**Chpf2 – Hexosyltransferase in Mus musculus**

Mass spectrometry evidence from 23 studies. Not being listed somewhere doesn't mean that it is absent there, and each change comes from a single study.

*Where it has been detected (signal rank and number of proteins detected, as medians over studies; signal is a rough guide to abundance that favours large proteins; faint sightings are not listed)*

• tendon; rank 1000 of 2300 (1 study)
• lung fibroblasts; rank 2900 of 7100 (1 study)
• NSC-34 cells; rank 3700 of 6300 (1 study)
• CD8+ T cells; rank 4100 of 7700 (1 study)
• embryonic fibroblasts; rank 4300 of 7700 (2 studies, 3100 to 5500)
• cortical astrocytes; rank 4200 of 6500 (1 study)
• mast cells; rank 4200 of 6600 (1 study)
• cortical neurons; rank 5000 of 8600 (1 study)
• C2C12 cells; rank 4600 of 7200 (1 study)
• podocytes; rank 4800 of 7400 (1 study)
• kidney; rank 4700 of 6800 (1 study)
• MIN6 cells; rank 5300 of 8300 (1 study)
• hepatoma cells; rank 5500 of 8600 (1 study)
• kidney glomerulus; rank 5800 of 8800 (1 study)
• lung; rank 6200 of 9700 (1 study)
• brain; rank 6500 of 9900 (1 study)
• liver; rank 7100 of 11000 (1 study)

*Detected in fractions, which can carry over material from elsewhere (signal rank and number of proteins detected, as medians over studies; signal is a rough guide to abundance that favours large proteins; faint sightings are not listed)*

• C2C12 cells, nucleus; rank 1700 of 5800 (1 study)

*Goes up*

• primary CD4+ T cells from mice transduced with an empty vector; CD3/CD28 activation for 24 h vs non-stimulated, empty vector: 1.7× (n=4)
• primary CD4+ T cells from mice transduced with an empty vector; CD3/CD28 activation for 48 h vs non-stimulated, empty vector: 2.2× (n=4)
• mouse embryonic fibroblasts and early iPSC colonies during reprogramming with Yamanaka factors; CYLD-deficient vs wild-type, day 3 of reprogramming: 1.5× (n=3)
• mouse EPP2 pancreatic cancer cells with doxycycline-induced Cas9; 50 nM rapamycin (40 h) vs DMSO in Elp3 knockout cells: 1.6× (n=5)
• cultured primary mouse mast cells; IgE, IL-4 and IL-33 vs untreated: 1.7× (n=4)
• mouse MH22a hepatoma cells; tirapazamine-resistant subline (kept in 5 µM tirapazamine) vs parental line: 1.5× (n=3)
• RAW264.7-Dox-Cas9 mouse macrophage cells with Cas9 induced by doxycycline; Psmb7 knockout vs ROSA control knockout, both stimulated with LPS: 2× (n=3)

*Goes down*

• splenic follicular B cells from mice, sorted and activated in culture with anti-IgM and IL-4 for 24 h; Myc knockout vs control: 1.9× (n=3)
• allograft tumors of mouse melanoma cells grown in C57BL/6 mice; Ndufs4 knockout vs non-targeting control: 1.4× (n=4)